Saccharomyces cerevisiae GPB2 (Guanine nucleotide-binding protein subunit beta 2)

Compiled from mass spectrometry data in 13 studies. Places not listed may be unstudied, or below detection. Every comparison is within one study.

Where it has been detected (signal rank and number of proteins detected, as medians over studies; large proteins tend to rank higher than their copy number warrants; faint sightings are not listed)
- cultured cells — rank 2500 of 4200 (10 studies, middle half 2200 to 2800)

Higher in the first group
- 2 h glycerol at 37°C vs glucose, wild type, in Saccharomyces cerevisiae BY4741 cells: 1.6-fold (n=4)

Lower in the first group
- atg13 pho81 double deletion vs wild type, both under nitrogen starvation, in Saccharomyces cerevisiae W303-derived yeast cells: 1.7-fold (n=3)
- 37 °C vs 23 °C in wild type, in mitochondria isolated from Saccharomyces cerevisiae YPH499 cells: 1.7-fold (n=4)